## DCLK1 Serine/threonine-protein kinase DCLK1 in Sus scrofa [A0A286ZLR2]

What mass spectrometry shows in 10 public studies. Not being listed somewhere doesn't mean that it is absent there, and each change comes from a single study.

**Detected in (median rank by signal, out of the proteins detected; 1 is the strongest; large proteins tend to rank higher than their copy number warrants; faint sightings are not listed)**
* cerebral cortex — #310 of 4600 (1 study)
* caudate nucleus — #530 of 5100 (1 study)
* lung — #330 of 920 (1 study)
* artery — #670 of 2100 (1 study)
* anterior pituitary cells — #1800 of 6400 (1 study)
* airway leukocytes — #1400 of 2400 (1 study)
* endometrium — #2100 of 5100 (1 study)
* longissimus dorsi muscle — #3400 of 5100 (1 study)
* lung — #3800 of 6100 (1 study)

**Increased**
* Duchenne muscular dystrophy model (DMD exon 52 deletion) vs wild type [skeletal muscle (tibialis cranialis) of 3.5-month-old pigs]: 7.2× (n=3)

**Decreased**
* 240 days vs 60 days of age [backfat of Ningxiang barrow pigs]: 1.5× (n=3)